Title: Protein abundance in whole brain of wild-type C57BL/6N mice [1-214 of 4082]

Whole brains from wild-type C57BL/6N mice were homogenized and the total protein extracted with Trizol and chloroform-methanol precipitation. These extracts served as the input reference for an RNA-protein crosslinking (XRNAX) study of how RNA-binding proteins behave in the brain. XRNAX uses UV light to covalently link proteins to the RNA they touch, and the linked complexes are then purified away from free protein.

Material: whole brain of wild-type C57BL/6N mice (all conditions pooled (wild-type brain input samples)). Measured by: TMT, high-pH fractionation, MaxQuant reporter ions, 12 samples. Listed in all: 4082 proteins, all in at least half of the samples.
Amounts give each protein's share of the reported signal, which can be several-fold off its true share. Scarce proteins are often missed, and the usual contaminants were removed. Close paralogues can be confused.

1. Ahnak – AHNAK nucleoprotein; 14000 ppm
2. Flna – Filamin-A; 8400 ppm
3. Sptan1 – Spectrin alpha chain, non-erythrocytic 1; 8000 ppm
4. Actb – Actin, cytoplasmic 1; 7400 ppm
5. Vim – Vimentin; 6500 ppm
6. Ckb – Creatine kinase B-type; 6500 ppm
7. Sptbn1 – Spectrin beta chain, non-erythrocytic 1; 6400 ppm
8. Flnb – Filamin-B; 6300 ppm
9. Myh9 – Myosin-9; 6200 ppm
10. Actn4 – Alpha-actinin-4; 5400 ppm
11. Hspa8 – Heat shock cognate 71 kDa protein; 5300 ppm
12. Ppia – Peptidyl-prolyl cis-trans isomerase A; 4600 ppm
13. Dync1h1 – Cytoplasmic dynein 1 heavy chain 1; 4400 ppm
14. Pkm – Pyruvate kinase PKM; 4400 ppm
15. Tuba1a/Tuba1c/Tuba3a – Tubulin alpha-1A chain; 4300 ppm
16. Ywhae – 14-3-3 protein epsilon; 4300 ppm
17. Pgk1 – Phosphoglycerate kinase 1; 4200 ppm
18. Tubb4b – Tubulin beta-4B chain; 4100 ppm
19. Gapdh – Glyceraldehyde-3-phosphate dehydrogenase; 4100 ppm
20. Myh10 – Myosin-10; 4000 ppm
21. Calm3/Calm2/Calm1 – Calmodulin-3; 3900 ppm
22. Plec – Plectin; 3700 ppm
23. Cltc – Clathrin heavy chain 1; 3700 ppm
24. Hsp90ab1 – Heat shock protein HSP 90-beta; 3600 ppm
25. Aldh1a1 – Aldehyde dehydrogenase 1A1; 3400 ppm
26. Macf1 – Microtubule-actin cross-linking factor 1, isoforms 1/2/3/4; 3400 ppm
27. Eno1 – Alpha-enolase; 3300 ppm
28. Dpysl2 – Dihydropyrimidinase-related protein 2; 3300 ppm
29. Ldhb – L-lactate dehydrogenase B chain; 3200 ppm
30. Atp1a3 – Sodium/potassium-transporting ATPase subunit alpha-3; 3000 ppm
31. Gstm1 – Glutathione S-transferase Mu 1; 3000 ppm
32. Actn1 – Alpha-actinin-1; 3000 ppm
33. Map6 – Microtubule-associated protein 6; 2900 ppm
34. Aldoa – Fructose-bisphosphate aldolase A; 2900 ppm
35. Tpm1 – Tropomyosin 1, alpha; 2800 ppm
36. Dbi – Acyl-CoA-binding protein; 2700 ppm
37. Map2 – Microtubule-associated protein 2; 2600 ppm
38. Aco2 – Aconitate hydratase, mitochondrial; 2600 ppm
39. Prdx6 – Peroxiredoxin-6; 2600 ppm
40. Anxa2 – Annexin A2; 2400 ppm
41. Gfap – Glial fibrillary acidic protein; 2400 ppm
42. Atp5f1b – ATP synthase F(1) complex catalytic subunit beta, mitochondrial; 2400 ppm
43. Tkt – Transketolase; 2300 ppm
44. Csrp1 – Cysteine and glycine-rich protein 1; 2300 ppm
45. Hspa5 – Endoplasmic reticulum chaperone BiP; 2300 ppm
46. Eef2 – Elongation factor 2; 2300 ppm
47. Glud1 – Glutamate dehydrogenase 1, mitochondrial; 2300 ppm
48. Anxa6 – Annexin A6; 2200 ppm
49. Atp5f1a – ATP synthase F(1) complex subunit alpha, mitochondrial; 2200 ppm
50. Ywhaz – 14-3-3 protein zeta/delta; 2200 ppm
51. Atp1b1 – Sodium/potassium-transporting ATPase subunit beta-1; 2200 ppm
52. Got2 – Aspartate aminotransferase, mitochondrial; 2100 ppm
53. Uchl1 – Ubiquitin carboxyl-terminal hydrolase isozyme L1; 2100 ppm
54. Uba1 – Ubiquitin-like modifier-activating enzyme 1; 2100 ppm
55. Pdia3 – Protein disulfide-isomerase A3; 2100 ppm
56. Anxa3 – Annexin A3; 2100 ppm
57. Aldh1l1 – Cytosolic 10-formyltetrahydrofolate dehydrogenase; 2000 ppm
58. Prdx1 – Peroxiredoxin-1; 2000 ppm
59. Fasn – Fatty acid synthase; 2000 ppm
60. Gpi – Glucose-6-phosphate isomerase; 2000 ppm
61. Cox4i1 – Cytochrome c oxidase subunit 4 isoform 1, mitochondrial; 2000 ppm
62. Cap1 – Adenylyl cyclase-associated protein 1; 2000 ppm
63. Nme2 – Nucleoside diphosphate kinase B; 2000 ppm
64. Gpd2 – Glycerol-3-phosphate dehydrogenase, mitochondrial; 1900 ppm
65. Pgam1 – Phosphoglycerate mutase 1; 1900 ppm
66. Gdi2 – Rab GDP dissociation inhibitor beta; 1900 ppm
67. Mdh1 – Malate dehydrogenase, cytoplasmic; 1900 ppm
68. Cald1 – Caldesmon 1; 1900 ppm
69. Vdac1 – Non-selective voltage-gated ion channel VDAC1; 1900 ppm
70. Vcl – Vinculin; 1900 ppm
71. Msn – Moesin; 1800 ppm
72. Akap12 – A-kinase anchor protein 12; 1800 ppm
73. Map1a – Microtubule-associated protein 1A; 1800 ppm
74. Tln1 – Talin-1; 1800 ppm
75. Calr – Calreticulin; 1800 ppm
76. Cnp – 2',3'-cyclic-nucleotide 3'-phosphodiesterase; 1800 ppm
77. Pls3 – Plastin-3; 1800 ppm
78. H2bc4/H2bc9/H2bc7/… – Histone H2B type 1-C/E/G; 1800 ppm
79. Ldha – L-lactate dehydrogenase A chain; 1800 ppm
80. Cfl1 – Cofilin-1; 1800 ppm
81. Tubb2a – Tubulin beta-2A chain; 1800 ppm
82. Npepps – Puromycin-sensitive aminopeptidase; 1800 ppm
83. Vcp – Transitional endoplasmic reticulum ATPase; 1700 ppm
84. Wdr1 – WD repeat-containing protein 1; 1700 ppm
85. Eef1a1 – Elongation factor 1-alpha 1; 1700 ppm
86. Atp1b2 – Sodium/potassium-transporting ATPase subunit beta-2; 1700 ppm
87. Mbp – Myelin basic protein; 1700 ppm
88. Sh3gl2 – Endophilin-A1; 1700 ppm
89. Anxa5 – Annexin A5; 1700 ppm
90. Atp5pd – ATP synthase peripheral stalk subunit d, mitochondrial; 1700 ppm
91. Nes – Nestin; 1700 ppm
92. Stip1 – Stress-induced-phosphoprotein 1; 1700 ppm
93. Pygb – Glycogen phosphorylase, brain form; 1700 ppm
94. Hsp90b1 – Endoplasmin; 1600 ppm
95. Hba – Hemoglobin subunit alpha; 1600 ppm
96. Tpi1 – Triosephosphate isomerase; 1600 ppm
97. Mapt – Microtubule-associated protein tau; 1600 ppm
98. Slc25a4 – ADP/ATP translocase 1; 1600 ppm
99. Hspa4 – Heat shock 70 kDa protein 4; 1600 ppm
100. Pacsin1 – Protein kinase C and casein kinase substrate in neurons protein 1; 1600 ppm
101. Pebp1 – Phosphatidylethanolamine-binding protein 1; 1600 ppm
102. H1-4 – Histone H1.4; 1600 ppm
103. Atp6v1e1 – V-type proton ATPase subunit E 1; 1600 ppm
104. Capzb – F-actin-capping protein subunit beta; 1500 ppm
105. Idh3a – Isocitrate dehydrogenase [NAD] subunit alpha, mitochondrial; 1500 ppm
106. Hspa4l – Heat shock 70 kDa protein 4L; 1500 ppm
107. Arhgdia – Rho GDP-dissociation inhibitor 1; 1500 ppm
108. Map1b – Microtubule-associated protein 1B; 1500 ppm
109. Nsf – Vesicle-fusing ATPase; 1500 ppm
110. Stxbp1 – Syntaxin-binding protein 1; 1500 ppm
111. Fhl1 – Four and a half LIM domains protein 1; 1500 ppm
112. H4c1 – Histone H4; 1500 ppm
113. Pabpc1 – Polyadenylate-binding protein 1; 1500 ppm
114. Mdh2 – Malate dehydrogenase, mitochondrial; 1400 ppm
115. Slc25a3 – Solute carrier family 25 member 3; 1400 ppm
116. Tpm3 – Tropomyosin 3, gamma; 1400 ppm
117. Bin1 – Myc box-dependent-interacting protein 1; 1400 ppm
118. Stx1b – Syntaxin-1B; 1400 ppm
119. Rpl4 – Large ribosomal subunit protein uL4; 1400 ppm
120. Hk1 – Hexokinase-1; 1400 ppm
121. Syn1 – Synapsin-1; 1400 ppm
122. Tagln – Transgelin; 1400 ppm
123. Hadha – Trifunctional enzyme subunit alpha, mitochondrial; 1400 ppm
124. Nefm – Neurofilament medium polypeptide; 1400 ppm
125. Dnm1 – Dynamin-1; 1400 ppm
126. Rtn1 – Reticulon-1; 1400 ppm
127. Atp2a2 – Sarcoplasmic/endoplasmic reticulum calcium ATPase 2; 1300 ppm
128. Gatd3 – Glutamine amidotransferase-like class 1 domain-containing protein 3, mitochondrial; 1300 ppm
129. Hspd1 – 60 kDa heat shock protein, mitochondrial; 1300 ppm
130. Ddah1 – N(G),N(G)-dimethylarginine dimethylaminohydrolase 1; 1300 ppm
131. Hnrnpu – Heterogeneous nuclear ribonucleoprotein U; 1300 ppm
132. Tufm – Elongation factor Tu, mitochondrial; 1300 ppm
133. Ppib – Peptidyl-prolyl cis-trans isomerase B; 1300 ppm
134. Cttn – Src substrate cortactin; 1300 ppm
135. Ap2b1 – AP-2 complex subunit beta; 1300 ppm
136. Eif5a – Eukaryotic translation initiation factor 5A-1; 1300 ppm
137. P4hb – Protein disulfide-isomerase; 1300 ppm
138. Vsnl1 – Visinin-like protein 1; 1300 ppm
139. Cyb5r3 – NADH-cytochrome b5 reductase 3; 1300 ppm
140. Gnao1 – Guanine nucleotide-binding protein G(o) subunit alpha; 1200 ppm
141. Atp1a1 – Sodium/potassium-transporting ATPase subunit alpha-1; 1200 ppm
142. Mprip – Myosin phosphatase Rho-interacting protein; 1200 ppm
143. Ugp2 – UTP--glucose-1-phosphate uridylyltransferase; 1200 ppm
144. Cct5 – T-complex protein 1 subunit epsilon; 1200 ppm
145. Ppp2r1a – Serine/threonine-protein phosphatase 2A 65 kDa regulatory subunit A alpha isoform; 1200 ppm
146. Glul – Glutamine synthetase; 1200 ppm
147. Elob – Elongin-B; 1200 ppm
148. Cct8 – T-complex protein 1 subunit theta; 1200 ppm
149. Camk2b – Calcium/calmodulin-dependent protein kinase type II subunit beta; 1200 ppm
150. Eif4a2 – Eukaryotic initiation factor 4A-II; 1200 ppm
151. Rpl10a – Large ribosomal subunit protein uL1; 1200 ppm
152. Ap2a1 – AP-2 complex subunit alpha-1; 1200 ppm
153. Scrn1 – Secernin-1; 1200 ppm
154. Myl9 – Myosin regulatory light polypeptide 9; 1200 ppm
155. Hsp90aa1 – Heat shock protein HSP 90-alpha; 1200 ppm
156. Canx – Calnexin; 1200 ppm
157. Got1 – Aspartate aminotransferase, cytoplasmic; 1200 ppm
158. Ctsd – Cathepsin D; 1200 ppm
159. Cnn3 – Calponin-3; 1200 ppm
160. Lmna – Prelamin-A/C; 1100 ppm
161. Ndufv1 – NADH dehydrogenase [ubiquinone] flavoprotein 1, mitochondrial; 1100 ppm
162. Palld – Palladin; 1100 ppm
163. Hspa9 – Stress-70 protein, mitochondrial; 1100 ppm
164. Ncam1 – Neural cell adhesion molecule 1; 1100 ppm
165. Lmnb1 – Lamin-B1; 1100 ppm
166. Palm – Paralemmin-1; 1100 ppm
167. Hnrnpa2b1 – Heterogeneous nuclear ribonucleoproteins A2/B1; 1100 ppm
168. Arpc2 – Actin-related protein 2/3 complex subunit 2; 1100 ppm
169. Rack1 – Small ribosomal subunit protein RACK1; 1100 ppm
170. Snca – Alpha-synuclein; 1100 ppm
171. Hadhb – Trifunctional enzyme subunit beta, mitochondrial; 1100 ppm
172. Pc – Pyruvate carboxylase, mitochondrial; 1100 ppm
173. Map4 – Microtubule-associated protein 4; 1100 ppm
174. Cct6a – T-complex protein 1 subunit zeta; 1100 ppm
175. Cntn1 – Contactin-1; 1100 ppm
176. H1-5 – Histone H1.5; 1100 ppm
177. Anp32a – Acidic leucine-rich nuclear phosphoprotein 32 family member A; 1100 ppm
178. Atp6v1b2 – V-type proton ATPase subunit B, brain isoform; 1100 ppm
179. Uqcrc2 – Cytochrome b-c1 complex subunit 2, mitochondrial; 1100 ppm
180. Mapk1 – Mitogen-activated protein kinase 1; 1100 ppm
181. Rps11 – Small ribosomal subunit protein uS17; 1100 ppm
182. Immt – MICOS complex subunit Mic60; 1100 ppm
183. Ndufs1 – NADH-ubiquinone oxidoreductase 75 kDa subunit, mitochondrial; 1000 ppm
184. Snap25 – Synaptosomal-associated protein 25; 1000 ppm
185. Prdx5 – Peroxiredoxin-5, mitochondrial; 1000 ppm
186. Pfkp – ATP-dependent 6-phosphofructokinase, platelet type; 1000 ppm
187. Ywhag – 14-3-3 protein gamma; 1000 ppm
188. Myh14 – Myosin-14; 1000 ppm
189. Myl6 – Myosin light polypeptide 6; 1000 ppm
190. Psap – Prosaposin; 1000 ppm
191. Sdhb – Succinate dehydrogenase [ubiquinone] iron-sulfur subunit, mitochondrial; 1000 ppm
192. Idh3b – Isocitrate dehydrogenase; 1000 ppm
193. Cand1 – Cullin-associated NEDD8-dissociated protein 1; 1000 ppm
194. Tagln2 – Transgelin-2; 1000 ppm
195. Sucla2 – Succinate--CoA ligase [ADP-forming] subunit beta, mitochondrial; 1000 ppm
196. Acsbg1 – Long-chain-fatty-acid--CoA ligase ACSBG1; 990 ppm
197. Septin7 – Septin-7; 990 ppm
198. Ppp3r1 – Calcineurin subunit B type 1; 990 ppm
199. Ddx5 – Probable ATP-dependent RNA helicase DDX5; 990 ppm
200. Gstp1/Gstp2 – Glutathione S-transferase P 1; 980 ppm
201. Ank2 – Ankyrin 2, brain; 980 ppm
202. Vapb – Vesicle-associated membrane protein-associated protein B; 980 ppm
203. Slc25a12 – Electrogenic aspartate/glutamate antiporter SLC25A12, mitochondrial; 980 ppm
204. Uqcrb – Cytochrome b-c1 complex subunit 7; 970 ppm
205. Ephx1 – Epoxide hydrolase 1; 970 ppm
206. Macroh2a1 – Core histone macro-H2A.1; 970 ppm
207. Vdac3 – Non-selective voltage-gated ion channel VDAC3; 960 ppm
208. Pfkm – ATP-dependent 6-phosphofructokinase, muscle type; 960 ppm
209. Snap91 – Clathrin coat assembly protein AP180; 960 ppm
210. Hnrnpa3 – Heterogeneous nuclear ribonucleoprotein A3; 960 ppm
211. Epb41l3 – Band 4.1-like protein 3; 960 ppm
212. Calb1 – Calbindin; 960 ppm
213. Tubb5 – Tubulin beta-5 chain; 950 ppm
214. Idh2 – Isocitrate dehydrogenase [NADP], mitochondrial; 950 ppm

Structural proteins lead the list: AHNAK, filamins, non-erythrocytic spectrins, actin, vimentin and non-muscle myosins, alongside brain creatine kinase and glycolytic enzymes. Astrocyte markers such as GFAP and ALDH1A1 are well represented.